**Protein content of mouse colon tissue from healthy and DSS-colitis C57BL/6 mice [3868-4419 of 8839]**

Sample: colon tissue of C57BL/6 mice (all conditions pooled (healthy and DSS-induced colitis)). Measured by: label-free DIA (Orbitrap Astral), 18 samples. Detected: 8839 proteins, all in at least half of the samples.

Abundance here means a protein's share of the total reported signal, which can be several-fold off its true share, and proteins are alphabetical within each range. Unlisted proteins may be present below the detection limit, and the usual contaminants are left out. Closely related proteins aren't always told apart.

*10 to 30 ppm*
* Aaas (Aladin)
* Abcc1 (Multidrug resistance-associated protein 1)
* Abcc4 (ATP-binding cassette sub-family C member 4)
* Abcg2 (Broad substrate specificity ATP-binding cassette transporter ABCG2)
* Acbd5 (Acyl-CoA-binding domain-containing protein 5)
* Acox3 (Peroxisomal acyl-coenzyme A oxidase 3)
* Adgrg3 (Adhesion G protein-coupled receptor G3)
* Adissp (Adipose-secreted signaling protein)
* Ag2 (Uncharacterized protein C11orf96 homolog)
* Agpat2 (1-acyl-sn-glycerol-3-phosphate acyltransferase beta)
* Agpat5 (1-acyl-sn-glycerol-3-phosphate acyltransferase epsilon)
* Aida (Axin interactor, dorsalization-associated protein)
* Akt2 (RAC-beta serine/threonine-protein kinase)
* Aldh3b1 (Aldehyde dehydrogenase family 3 member B1)
* Amfr (E3 ubiquitin-protein ligase AMFR)
* Anapc2 (Anaphase-promoting complex subunit 2)
* Ankmy2 (Ankyrin repeat and MYND domain-containing protein 2)
* Ap3s2 (AP-3 complex subunit sigma-2)
* Ap4m1 (AP-4 complex subunit mu-1)
* Apaf1 (Apoptotic protease-activating factor 1)
* Apoc1 (Apolipoprotein C-I)
* Aqp8 (Aquaporin-8)
* Arfgef2 (Brefeldin A-inhibited guanine nucleotide-exchange protein 2)
* Arhgap18 (Rho GTPase-activating protein 18)
* Arhgap31 (Rho GTPase-activating protein 31)
* Arhgef2 (Rho guanine nucleotide exchange factor 2)
* Arhgef28 (Rho guanine nucleotide exchange factor 28)
* Arhgef9 (Rho guanine nucleotide exchange factor 9)
* Ascc3 (Activating signal cointegrator 1 complex subunit 3)
* Asf1b (Histone chaperone ASF1B)
* Atf1 (Cyclic AMP-dependent transcription factor ATF-1)
* Atg3 (Ubiquitin-like-conjugating enzyme ATG3)
* Atp11a (Phospholipid-transporting ATPase IH)
* Atp2c1 (Calcium-transporting ATPase type 2C member 1)
* Atp6ap2 (Renin receptor)
* Atp7a (Copper-transporting ATPase 1)
* Atp9a (Probable phospholipid-transporting ATPase IIA)
* Atrip (ATR-interacting protein)
* Atxn2 (Ataxin-2)
* Babam1 (BRISC and BRCA1-A complex member 1)
* Bcar3 (Breast cancer anti-estrogen resistance protein 3 homolog)
* Bckdhb (2-oxoisovalerate dehydrogenase subunit beta, mitochondrial)
* Bckdk (Branched-chain alpha-ketoacid dehydrogenase kinase)
* Bcl7b (B-cell CLL/lymphoma 7 protein family member B)
* Bcl7c (B-cell CLL/lymphoma 7 protein family member C)
* Bcs1l (Mitochondrial chaperone BCS1)
* Becn1 (Beclin-1)
* Bet1l (BET1-like protein)
* Bid (BH3-interacting domain death agonist)
* Bola2 (BolA-like protein 2)
* Bop1 (Ribosome biogenesis protein BOP1)
* Brd4 (Bromodomain-containing protein 4)
* Bsdc1 (BSD domain-containing protein 1)
* Bysl (Bystin)
* C1qc (Complement C1q subcomponent subunit C)
* C4bpa (C4b-binding protein)
* C9 (Complement component C9)
* Ca13 (Carbonic anhydrase 13)
* Cacna2d2 (Voltage-dependent calcium channel subunit alpha-2/delta-2)
* Camk2a (Calcium/calmodulin-dependent protein kinase type II subunit alpha)
* Camp (Cathelicidin antimicrobial peptide)
* Card19 (Caspase recruitment domain-containing protein 19)
* Casc3 (Protein CASC3)
* Casd1 (N-acetylneuraminate (7)9-O-acetyltransferase)
* Caskin2 (Caskin-2)
* Ccdc43 (Coiled-coil domain-containing protein 43)
* Ccdc51 (Mitochondrial potassium channel)
* Ccdc90b (Coiled-coil domain-containing protein 90B, mitochondrial)
* Ccl6 (C-C motif chemokine 6)
* Ccz1 (Vacuolar fusion protein CCZ1 homolog)
* Cd109 (CD109 antigen)
* Cd14 (Monocyte differentiation antigen CD14)
* Cd2bp2 (CD2 antigen cytoplasmic tail-binding protein 2)
* Cd48 (CD48 antigen)
* Cd55 (Complement decay-accelerating factor, GPI-anchored)
* Cd99 (CD99 antigen)
* Cdc23 (Cell division cycle protein 23 homolog)
* Cdc34 (Ubiquitin-conjugating enzyme E2 R1)
* Cdk6 (Cyclin-dependent kinase 6)
* Cela2a (Chymotrypsin-like elastase family member 2A)
* Celf2 (CUGBP Elav-like family member 2)
* Cers4 (Ceramide synthase 4)
* Cers5 (Ceramide synthase 5)
* Cfdp1 (Craniofacial development protein 1)
* Chkb (Choline/ethanolamine kinase)
* Chmp6 (Charged multivesicular body protein 6)
* Chrac1 (Chromatin accessibility complex protein 1)
* Chst4 (Carbohydrate sulfotransferase 4)
* Cib1 (Calcium and integrin-binding protein 1)
* Cldnd1 (Claudin domain-containing protein 1)
* Clec3b (Tetranectin)
* Clic6 (Chloride intracellular channel protein 6)
* Clp1 (Polyribonucleotide 5'-hydroxyl-kinase Clp1)
* Cnot2 (CCR4-NOT transcription complex subunit 2)
* Cnpy4 (Protein canopy homolog 4)
* COA4 (Cytochrome c oxidase assembly factor 4 homolog, mitochondrial)
* Coa6 (Cytochrome c oxidase assembly factor 6 homolog)
* Cobll1 (Cordon-bleu protein-like 1)
* Col3a1 (Collagen alpha-1(III) chain)
* Col5a1 (Collagen alpha-1(V) chain)
* Commd10 (COMM domain-containing protein 10)
* Commd5 (COMM domain-containing protein 5)
* Commd7 (COMM domain-containing protein 7)
* Commd9 (COMM domain-containing protein 9)
* Coq5 (2-methoxy-6-polyprenyl-1,4-benzoquinol methylase, mitochondrial)
* Coq6 (Ubiquinone biosynthesis monooxygenase COQ6, mitochondrial)
* Cox15 (Heme A synthase COX15)
* Cox17 (Cytochrome c oxidase copper chaperone)
* Cox6a1 (Cytochrome c oxidase subunit 6A1, mitochondrial)
* Cpped1 (Serine/threonine-protein phosphatase CPPED1)
* Cpsf4 (Cleavage and polyadenylation specificity factor subunit 4)
* Creld1 (Protein disulfide isomerase Creld1)
* Crmp1 (Dihydropyrimidinase-related protein 1)
* Crot (Peroxisomal carnitine O-octanoyltransferase)
* Csnk1g3 (Casein kinase I isoform gamma-3)
* Ctdp1 (RNA polymerase II subunit A C-terminal domain phosphatase)
* Ctnna2 (Catenin alpha-2)
* Ctr9 (RNA polymerase-associated protein CTR9 homolog)
* Cul4a (Cullin-4A)
* Cux1 (Homeobox protein cut-like 1)
* Cwc22 (Pre-mRNA-splicing factor CWC22 homolog)
* Cwf19l1 (CWF19-like protein 1)
* Cyp2c40 (Cytochrome P450 2C40)
* D17h6s53e (Uncharacterized protein C6orf47 homolog)
* Dclk1 (Serine/threonine-protein kinase DCLK1)
* Dcp1a (mRNA-decapping enzyme 1A)
* Dctn5 (Dynactin subunit 5)
* Ddrgk1 (DDRGK domain-containing protein 1)
* Ddx18 (ATP-dependent RNA helicase DDX18)
* Ddx27 (Probable ATP-dependent RNA helicase DDX27)
* Ddx41 (Probable ATP-dependent RNA helicase DDX41)
* Dgka (Diacylglycerol kinase alpha)
* Dhcr24 (Delta(24)-sterol reductase)
* Dhrs9 (Dehydrogenase/reductase SDR family member 9)
* Dhx30 (ATP-dependent RNA helicase DHX30)
* Dhx32 (Putative pre-mRNA-splicing factor ATP-dependent RNA helicase DHX32)
* Dhx33 (ATP-dependent RNA helicase DHX33)
* Dhx57 (Putative ATP-dependent RNA helicase DHX57)
* Dip2a (Disco-interacting protein 2 homolog A)
* Dnaaf10 (Dynein axonemal assembly factor 10)
* Dnajc19 (Mitochondrial import inner membrane translocase subunit TIM14)
* Dock5 (Dedicator of cytokinesis protein 5)
* Dpf2 (Zinc finger protein ubi-d4)
* Dpp4 (Dipeptidyl peptidase 4)
* Drap1 (Dr1-associated corepressor)
* Dtd1 (D-aminoacyl-tRNA deacylase 1)
* Dtd2 (D-aminoacyl-tRNA deacylase 2)
* Dusp23 (Dual specificity protein phosphatase 23)
* Dzank1 (Double zinc ribbon and ankyrin repeat-containing protein 1)
* Echdc2 (Enoyl-CoA hydratase domain-containing protein 2, mitochondrial)
* Edc3 (Enhancer of mRNA-decapping protein 3)
* Eed (Polycomb protein EED)
* Efr3a (Protein EFR3 homolog A)
* Eif4ebp2 (Eukaryotic translation initiation factor 4E-binding protein 2)
* Elovl5 (Very long chain fatty acid elongase 5)
* Emg1 (Ribosomal RNA small subunit methyltransferase NEP1)
* Ensa (Alpha-endosulfine)
* Epb41l1 (Band 4.1-like protein 1)
* Epb41l5 (Band 4.1-like protein 5)
* Ephb2 (Ephrin type-B receptor 2)
* Epn2 (Epsin-2)
* Epn3 (Epsin-3)
* Erc1 (ELKS/Rab6-interacting/CAST family member 1)
* Erc2 (ERC protein 2)
* Erg28 (Ergosterol biosynthetic protein 28 homolog)
* Ergic2 (Endoplasmic reticulum-Golgi intermediate compartment protein 2)
* Erlec1 (Endoplasmic reticulum lectin 1)
* Ern2 (Serine/threonine-protein kinase/endoribonuclease IRE2)
* Espn (Espin)
* Exosc4 (Exosome complex component RRP41)
* Faah (Fatty-acid amide hydrolase 1)
* Fads1 (Acyl-CoA (8-3)-desaturase)
* Fah (Fumarylacetoacetase)
* Fam83e (Protein FAM83E)
* Fbxl8 (F-box/LRR-repeat protein 8)
* Fcgrt (IgG receptor FcRn large subunit p51)
* Fdft1 (Squalene synthase)
* Fhip2a (FHF complex subunit HOOK interacting protein 2A)
* Fhl3 (Four and a half LIM domains protein 3)
* Fhod1 (FH1/FH2 domain-containing protein 1)
* Fibp (Acidic fibroblast growth factor intracellular-binding protein)
* Fkbp15 (FK506-binding protein 15)
* Fmo1 (Flavin-containing monooxygenase 1)
* Fth1 (Ferritin heavy chain)
* Fuom (Fucose mutarotase)
* Fxn (Frataxin, mitochondrial)
* Gab1 (GRB2-associated-binding protein 1)
* Gabpa (GA-binding protein alpha chain)
* Gal (Galanin peptides)
* Galnt6 (Polypeptide N-acetylgalactosaminyltransferase 6)
* Gca (Grancalcin)
* Gcnt3 (Beta-1,3-galactosyl-O-glycosyl-glycoprotein beta-1,6-N-acetylglucosaminyltransferase 3)
* Gdpgp1 (GDP-D-glucose phosphorylase 1)
* Gfm2 (Ribosome-releasing factor 2, mitochondrial)
* Ggact (Gamma-glutamylaminecyclotransferase)
* Ggct (Gamma-glutamylcyclotransferase)
* Ggps1 (Geranylgeranyl pyrophosphate synthase)
* Gigyf1 (GRB10-interacting GYF protein 1)
* Git2 (ARF GTPase-activating protein GIT2)
* Gnai1 (Guanine nucleotide-binding protein G(i) subunit alpha-1)
* Golga3 (Golgin subfamily A member 3)
* Golga4 (Golgin subfamily A member 4)
* Gpr107 (Protein GPR107)
* Grsf1 (G-rich sequence factor 1)
* Grtp1 (Growth hormone-regulated TBC protein 1)
* Gsdmc4 (Gasdermin-C4)
* Gstm4 (Glutathione S-transferase Mu 4)
* Gtf2f2 (General transcription factor IIF subunit 2)
* Gtf2h2 (General transcription factor IIH subunit 2)
* Gucy1b1 (Guanylate cyclase soluble subunit beta-1)
* H2bc21/H2bc26/H2bu2 (Histone H2B type 2-E)
* Hars2 (Histidine--tRNA ligase, mitochondrial)
* Hdac7 (Histone deacetylase 7)
* Hddc2 (5'-deoxynucleotidase HDDC2)
* Heatr5b (HEAT repeat-containing protein 5B)
* Hexim1 (Protein HEXIM1)
* Hgsnat (Heparan-alpha-glucosaminide N-acetyltransferase)
* Higd2a (HIG1 domain family member 2A)
* Hk3 (Hexokinase-3)
* Hook1 (Protein Hook homolog 1)
* Hook3 (Protein Hook homolog 3)
* Htt (Huntingtin)
* Hykk (Hydroxylysine kinase)
* Ica1 (Islet cell autoantigen 1)
* Iglc2 (Ig lambda-2 chain C region)
* Il16 (Pro-interleukin-16)
* Inf2 (Inverted formin-2)
* Inpp5d (Phosphatidylinositol 3,4,5-trisphosphate 5-phosphatase 1)
* Inpp5j (Phosphatidylinositol 4,5-bisphosphate 5-phosphatase A)
* Ints1 (Integrator complex subunit 1)
* Ints8 (Integrator complex subunit 8)
* Ints9 (Integrator complex subunit 9)
* Isca2 (Iron-sulfur cluster assembly 2 homolog, mitochondrial)
* Isg20 (Interferon-stimulated gene 20 kDa protein)
* Itgal (Integrin alpha-L)
* Itpk1 (Inositol-tetrakisphosphate 1-kinase)
* Jtb (Protein JTB)
* Kbtbd11 (Kelch repeat and BTB domain-containing protein 11)
* Kctd10 (BTB/POZ domain-containing adapter for CUL3-mediated RhoA degradation protein 3)
* Kdelr2 (ER lumen protein-retaining receptor 2)
* Kdelr3 (ER lumen protein-retaining receptor 3)
* Kdm3b (Lysine-specific demethylase 3B)
* Kif13a (Kinesin-like protein KIF13A)
* Kif1b (Kinesin-like protein KIF1B)
* Kif21a (Kinesin-like protein KIF21A)
* Kras (GTPase KRas)
* Krr1 (KRR1 small subunit processome component homolog)
* Kti12 (Protein KTI12 homolog)
* Kyat1 (Kynurenine--oxoglutarate transaminase 1)
* Larp7 (La-related protein 7)
* Las1l (Ribosomal biogenesis protein LAS1L)
* Lgalsl (Galectin-related protein)
* Lhpp (Phospholysine phosphohistidine inorganic pyrophosphate phosphatase)
* Llgl1 (Lethal(2) giant larvae protein homolog 1)
* Lpo (Lactoperoxidase)
* Lrch1 (Leucine-rich repeat and calponin homology domain-containing protein 1)
* Lrrc20 (Leucine-rich repeat-containing protein 20)
* Lrrc75a (Leucine-rich repeat-containing protein 75A)
* Lrrc8c (Volume-regulated anion channel subunit LRRC8C)
* Ltf (Lactotransferrin)
* Luc7l (Putative RNA-binding protein Luc7-like 1)
* Lzic (Protein LZIC)
* Maea (E3 ubiquitin-protein transferase MAEA)
* Malt1 (Mucosa-associated lymphoid tissue lymphoma translocation protein 1 homolog)
* Man2b2 (Epididymis-specific alpha-mannosidase)
* Mapkapk2 (MAP kinase-activated protein kinase 2)
* Marchf5 (E3 ubiquitin-protein ligase MARCHF5)
* Max (Protein max)
* Mboat7 (Membrane-bound acylglycerophosphatidylinositol O-acyltransferase MBOAT7)
* Mcee (Methylmalonyl-CoA epimerase, mitochondrial)
* Mcpt2 (Mast cell protease 2)
* Med15 (Mediator of RNA polymerase II transcription subunit 15)
* Mettl21A (Protein N-lysine methyltransferase METTL21A)
* Mfap2 (Microfibrillar-associated protein 2)
* Mfge8 (Lactadherin)
* Mical2 ([F-actin]-monooxygenase MICAL2)
* Micos10 (MICOS complex subunit Mic10)
* Mndal (Myeloid cell nuclear differentiation antigen-like protein)
* Mpo (Myeloperoxidase)
* Mpp1 (55 kDa erythrocyte membrane protein)
* Mrgprf (Mas-related G-protein coupled receptor member F)
* Mrpl3 (Large ribosomal subunit protein uL3m)
* Mrpl32 (Large ribosomal subunit protein bL32m)
* Mrpl44 (Large ribosomal subunit protein mL44)
* Mrpl51 (Large ribosomal subunit protein mL51)
* Mrps2 (Small ribosomal subunit protein uS2m)
* Mrps33 (Small ribosomal subunit protein mS33)
* Mrrf (Ribosome-recycling factor, mitochondrial)
* Mtmr1 (Phosphatidylinositol-3-phosphate phosphatase MTMR1)
* Mtmr6 (Phosphatidylinositol-3,5-bisphosphate 3-phosphatase MTMR6)
* Mtmr9 (Myotubularin-related protein 9)
* Mtor (Serine/threonine-protein kinase mTOR)
* Mycbp2 (E3 ubiquitin-protein ligase MYCBP2)
* Myorg (Myogenesis-regulating glycosidase)
* Naip2 (Baculoviral IAP repeat-containing protein 1b)
* Nbeal2 (Neurobeachin-like protein 2)
* Nelfa (Negative elongation factor A)
* Nelfcd (Negative elongation factor D)
* Nexn (Nexilin)
* Ngly1 (Peptide-N(4)-(N-acetyl-beta-glucosaminyl)asparagine amidase)
* Nifk (MKI67 FHA domain-interacting nucleolar phosphoprotein)
* Nip7 (60S ribosome subunit biogenesis protein NIP7 homolog)
* Nisch (Nischarin)
* Nkiras2 (NF-kappa-B inhibitor-interacting Ras-like protein 2)
* Nob1 (RNA-binding protein NOB1)
* Nol7 (U3 small nucleolar RNA-associated protein NOL7)
* Nr2f1 (COUP transcription factor 1)
* Nt5dc1 (5'-nucleotidase domain-containing protein 1)
* Nt5dc3 (5'-nucleotidase domain-containing protein 3)
* Ntmt1 (N-terminal Xaa-Pro-Lys N-methyltransferase 1)
* Nub1 (NEDD8 ultimate buster 1)
* Nudt6 (Nucleoside diphosphate-linked moiety X motif 6)
* Nudt9 (ADP-ribose pyrophosphatase, mitochondrial)
* Nup188 (Nucleoporin NUP188)
* Nup35 (Nucleoporin NUP35)
* Nup58 (Nucleoporin p58/p45)
* Nxn (Nucleoredoxin)
* Oard1 (ADP-ribose glycohydrolase OARD1)
* Oasl1 (2'-5'-oligoadenylate synthase-like protein 1)
* Oplah (5-oxoprolinase)
* Ormdl1 (ORM1-like protein 1)
* Os9 (Protein OS-9)
* Osbpl10 (Oxysterol-binding protein-related protein 10)
* Osbpl9 (Oxysterol-binding protein-related protein 9)
* P01654 (Ig kappa chain V-III region PC 2880/PC 1229)
* P01662 (Ig kappa chain V-III region ABPC 22/PC 9245)
* P01746 (Ig heavy chain V region 93G7)
* P01804 (Ig heavy chain V-III region HPC76)
* P01843 (Ig lambda-1 chain C region)
* P18528 (Ig heavy chain V region 6.96)
* Paat (ATPase PAAT)
* Pacs1 (Phosphofurin acidic cluster sorting protein 1)
* Paf1 (RNA polymerase II-associated factor 1 homolog)
* Parl (Presenilin-associated rhomboid-like protein, mitochondrial)
* Parn (Poly(A)-specific ribonuclease PARN)
* Pate4 (Prostate and testis expressed protein 4)
* Pcyox1l (Prenylcysteine oxidase 1-like)
* Pdcd5 (Programmed cell death protein 5)
* Pdp2 ([Pyruvate dehydrogenase [acetyl-transferring]]-phosphatase 2, mitochondrial)
* Pdpk1 (3-phosphoinositide-dependent protein kinase 1)
* Pdpr (Pyruvate dehydrogenase phosphatase regulatory subunit, mitochondrial)
* Pdzd8 (PDZ domain-containing protein 8)
* Pecam1 (Platelet endothelial cell adhesion molecule)
* Pecr (Peroxisomal trans-2-enoyl-CoA reductase)
* Pex16 (Peroxisomal membrane protein PEX16)
* Pex39 (Peroxisomal biogenesis factor 39)
* Pgghg (Protein-glucosylgalactosylhydroxylysine glucosidase)
* Pgs1 (CDP-diacylglycerol--glycerol-3-phosphate 3-phosphatidyltransferase, mitochondrial)
* Phax (Phosphorylated adapter RNA export protein)
* Phc2 (Polyhomeotic-like protein 2)
* Pi4k2b (Phosphatidylinositol 4-kinase type 2-beta)
* Pick1 (PRKCA-binding protein)
* Pigu (GPI-anchor transamidase component PIGU)
* Pik3c2a (Phosphatidylinositol 4-phosphate 3-kinase C2 domain-containing subunit alpha)
* Pik3cd (Phosphatidylinositol 4,5-bisphosphate 3-kinase catalytic subunit delta isoform)
* Pin4 (Peptidyl-prolyl cis-trans isomerase NIMA-interacting 4)
* Pip4k2b (Phosphatidylinositol 5-phosphate 4-kinase type-2 beta)
* Pkp4 (Plakophilin-4)
* Plet1 (Placenta-expressed transcript 1 protein)
* Plod1 (Procollagen-lysine,2-oxoglutarate 5-dioxygenase 1)
* Plod3 (Multifunctional procollagen lysine hydroxylase and glycosyltransferase LH3)
* Polr3b (DNA-directed RNA polymerase III subunit RPC2)
* Pom121 (Nuclear envelope pore membrane protein POM 121)
* Pop4 (Ribonuclease P protein subunit p29)
* Ppfibp1 (Liprin-beta-1)
* Ppie (Peptidyl-prolyl cis-trans isomerase E)
* Ppip5k1 (Inositol hexakisphosphate and diphosphoinositol-pentakisphosphate kinase 1)
* Ppp1r14b (Protein phosphatase 1 regulatory subunit 14B)
* Ppp1r18 (Phostensin)
* Ppp1r8 (Nuclear inhibitor of protein phosphatase 1)
* Ppp1r9b (Neurabin-2)
* Ppp4r1 (Serine/threonine-protein phosphatase 4 regulatory subunit 1)
* Ppp4r2 (Serine/threonine-protein phosphatase 4 regulatory subunit 2)
* Prorsd1 (Prolyl-tRNA synthetase associated domain-containing protein 1)
* Pros1 (Vitamin K-dependent protein S)
* Prune1 (Exopolyphosphatase PRUNE1)
* Psme4 (Proteasome activator complex subunit 4)
* Ptdss2 (Phosphatidylserine synthase 2)
* Ptk2 (Focal adhesion kinase 1)
* Ptpn12 (Tyrosine-protein phosphatase non-receptor type 12)
* Ptpn23 (Tyrosine-protein phosphatase non-receptor type 23)
* Ptrhd1 (Putative peptidyl-tRNA hydrolase PTRHD1)
* Pts (6-pyruvoyl tetrahydrobiopterin synthase)
* Pus7 (Pseudouridylate synthase 7 homolog)
* Pwp1 (Periodic tryptophan protein 1 homolog)
* Qpctl (Glutaminyl-peptide cyclotransferase-like protein)
* Rab3gap1 (Rab3 GTPase-activating protein catalytic subunit)
* Rabgap1 (Rab GTPase-activating protein 1)
* Rabgap1l (Rab GTPase-activating protein 1-like)
* Rad23a (UV excision repair protein RAD23 homolog A)
* Rad50 (DNA repair protein RAD50)
* Ralb (Ras-related protein Ral-B)
* Rap1gap (Rap1 GTPase-activating protein 1)
* Rasa4 (Ras GTPase-activating protein 4)
* Rassf2 (Ras association domain-containing protein 2)
* Rbbp5 (Retinoblastoma-binding protein 5)
* Rbbp6 (E3 ubiquitin-protein ligase RBBP6)
* Rbms1 (RNA-binding motif, single-stranded-interacting protein 1)
* Rbp4 (Retinol-binding protein 4)
* Rcor1 (REST corepressor 1)
* Rdh13 (Retinol dehydrogenase 13)
* Reep3 (Receptor expression-enhancing protein 3)
* Relch (RAB11-binding protein RELCH)
* Retreg3 (Reticulophagy regulator 3)
* Retsat (All-trans-retinol 13,14-reductase)
* Rfc3 (Replication factor C subunit 3)
* Rhob (Rho-related GTP-binding protein RhoB)
* Rnf40 (E3 ubiquitin-protein ligase BRE1B)
* Rnf7 (RING-box protein 2)
* Romo1 (Reactive oxygen species modulator 1)
* Ror2 (Tyrosine-protein kinase transmembrane receptor ROR2)
* Rps6ka4 (Ribosomal protein S6 kinase alpha-4)
* Rtf1 (RNA polymerase-associated protein RTF1 homolog)
* Rttn (Rotatin)
* Rufy3 (Protein RUFY3)
* Rusf1 (RUS family member 1)
* Saa2 (Serum amyloid A-2 protein)
* Samd9l (Sterile alpha motif domain-containing protein 9-like)
* Sart3 (Spliceosome associated factor 3, U4/U6 recycling protein)
* Sbspon (Somatomedin-B and thrombospondin type-1 domain-containing protein)
* Scaf8 (SR-related and CTD-associated factor 8)
* Scd2 (Stearoyl-CoA desaturase 2)
* Scfd2 (Sec1 family domain-containing protein 2)
* Scg5 (Neuroendocrine protein 7B2)
* Scly (Selenocysteine lyase)
* Selenos (Selenoprotein S)
* Selenot (Thioredoxin reductase-like selenoprotein T)
* Serinc3 (Serine incorporator 3)
* Sf3a2 (Splicing factor 3A subunit 2)
* Shank3 (SH3 and multiple ankyrin repeat domains protein 3)
* Shpk (Sedoheptulokinase)
* Sigirr (Single Ig IL-1-related receptor)
* Sil1 (Nucleotide exchange factor SIL1)
* Skic3 (Superkiller complex protein 3)
* Slc12a4 (Solute carrier family 12 member 4)
* Slc12a9 (Solute carrier family 12 member 9)
* Slc1a4 (Neutral amino acid transporter A)
* Slc25a40 (Mitochondrial glutathione transporter SLC25A40)
* Slc27a1 (Long-chain fatty acid transport protein 1)
* Slc31a1 (High affinity copper uptake protein 1)
* Slc35b3 (Adenosine 3'-phospho 5'-phosphosulfate transporter 2)
* Slc39a7 (Zinc transporter SLC39A7)
* Slc44a3 (Choline transporter-like protein 3)
* Slc4a1 (Band 3 anion transport protein)
* Slc5a1 (Sodium/glucose cotransporter 1)
* Slc7a5 (Large neutral amino acids transporter small subunit 1)
* Slc9a1 (Sodium/hydrogen exchanger 1)
* Slco2a1 (Solute carrier organic anion transporter family member 2A1)
* Slpi (Antileukoproteinase)
* Smyd5 (Protein-lysine N-trimethyltransferase SMYD5)
* Snap25 (Synaptosomal-associated protein 25)
* Snx17 (Sorting nexin-17)
* Snx18 (Sorting nexin-18)
* Sorbs3 (Vinexin)
* Sorl1 (Sortilin-related receptor)
* Spag7 (Sperm-associated antigen 7)
* Sparc (SPARC)
* Sppl2a (Signal peptide peptidase-like 2A)
* Sqle (Squalene monooxygenase)
* Srd5a3 (Polyprenal reductase)
* Srpk1 (SRSF protein kinase 1)
* Stat6 (Signal transducer and transcription activator 6)
* Stim2 (Stromal interaction molecule 2)
* Stk26 (Serine/threonine-protein kinase 26)
* Stx17 (Syntaxin-17)
* Syn2 (Synapsin-2)
* Syne2 (Nesprin-2)
* Synj1 (Synaptojanin-1)
* Tacc1 (Transforming acidic coiled-coil-containing protein 1)
* Tax1bp1 (Tax1-binding protein 1 homolog)
* Tbc1d1 (TBC1 domain family member 1)
* Tbc1d10b (TBC1 domain family member 10B)
* Tbc1d13 (TBC1 domain family member 13)
* Tbc1d17 (TBC1 domain family member 17)
* Tbc1d8b (TBC1 domain family member 8B)
* Tbl1x (F-box-like/WD repeat-containing protein TBL1X)
* Tex264 (Testis-expressed protein 264 homolog)
* Them6 (Protein THEM6)
* Thoc3 (THO complex subunit 3)
* Thoc6 (THO complex subunit 6 homolog)
* Thumpd3 (tRNA (guanine(6)-N(2))-methyltransferase THUMP3)
* Tigar (Fructose-2,6-bisphosphatase TIGAR)
* Tjap1 (Tight junction-associated protein 1)
* Tlr3 (Toll-like receptor 3)
* Tmcc1 (Transmembrane and coiled-coil domains protein 1)
* Tmem119 (Transmembrane protein 119)
* Tmem147 (BOS complex subunit TMEM147)
* Tmem165 (Putative divalent cation/proton antiporter TMEM165)
* Tmem87b (Transmembrane protein 87B)
* Tmem9b (Transmembrane protein 9B)
* Tmod2 (Tropomodulin-2)
* Tmub1 (Transmembrane and ubiquitin-like domain-containing protein 1)
* Tnfaip8 (Tumor necrosis factor alpha-induced protein 8)
* Tomm6 (Mitochondrial import receptor subunit TOM6 homolog)
* Tor1b (Torsin-1B)
* Tppp (Tubulin polymerization-promoting protein)
* Trappc12 (Trafficking protein particle complex subunit 12)
* Trappc13 (Trafficking protein particle complex subunit 13)
* Trim2 (Tripartite motif-containing protein 2)
* Trim47 (E3 ubiquitin-protein ligase TRIM47)
* Trir (Telomerase RNA component interacting RNase)
* Trmt112 (Multifunctional methyltransferase subunit TRM112-like protein)
* Trmt2a (tRNA (uracil-5-)-methyltransferase homolog A)
* Tsc22d2 (TSC22 domain family protein 2)
* Tspan15 (Tetraspanin-15)
* Tsr1 (Pre-rRNA-processing protein TSR1 homolog)
* Ttc39b (Tetratricopeptide repeat protein 39B)
* Tut7 (Terminal uridylyltransferase 7)
* Txnip (Thioredoxin-interacting protein)
* Ube2g2 (Ubiquitin-conjugating enzyme E2 G2)
* Ube2o ((E3-independent) E2 ubiquitin-conjugating enzyme UBE2O)
* Ube2v2 (Ubiquitin-conjugating enzyme E2 variant 2)
* Ube3a (Ubiquitin-protein ligase E3A)
* Ube3c (Ubiquitin-protein ligase E3C)
* Ube4a (Ubiquitin conjugation factor E4 A)
* Ubl3 (Ubiquitin-like protein 3)
* Ubxn4 (UBX domain-containing protein 4)
* Uevld (Ubiquitin-conjugating enzyme E2 variant 3)
* Uprt (Uracil phosphoribosyltransferase homolog)
* Use1 (Vesicle transport protein USE1)
* Utp18 (U3 small nucleolar RNA-associated protein 18 homolog)
* Utp20 (Small subunit processome component 20 homolog)
* Vamp8 (Vesicle-associated membrane protein 8)
* Vav1 (Proto-oncogene vav)
* Vcpip1 (Deubiquitinating protein VCPIP1)
* Vipas39 (Spermatogenesis-defective protein 39 homolog)
* Vma22 (Vacuolar ATPase assembly protein VMA22)
* Vps13a (Intermembrane lipid transfer protein VPS13A)
* Vrk3 (Serine/threonine-protein kinase VRK3)
* Vti1a (Vesicle transport through interaction with t-SNAREs homolog 1A)
* Wapl (Wings apart-like protein homolog)
* Washc1 (WASH complex subunit 1)
* Washc4 (WASH complex subunit 4)
* Wdr12 (Ribosome biogenesis protein WDR12)
* Wdr13 (WD repeat-containing protein 13)
* Wdr3 (WD repeat-containing protein 3)
* Wdr44 (WD repeat-containing protein 44)
* Wipf2 (WAS/WASL-interacting protein family member 2)
* Wipi1 (WD repeat domain phosphoinositide-interacting protein 1)
* Xpot (Exportin-T)
* Xrcc1 (DNA repair protein XRCC1)
* Yipf6 (Protein YIPF6)
* Yy1 (Transcriptional repressor protein YY1)
* Zbtb1 (Zinc finger and BTB domain-containing protein 1)
* Zbtb8os (Protein archease)
* Zc3h18 (Zinc finger CCCH domain-containing protein 18)
* Zc3h6 (Zinc finger CCCH domain-containing protein 6)
* Zfand6 (AN1-type zinc finger protein 6)
* Znf148 (Zinc finger protein 148)
* Znf326 (DBIRD complex subunit ZNF326)
* Znrd2 (Protein ZNRD2)
* Zranb2 (Zinc finger Ran-binding domain-containing protein 2)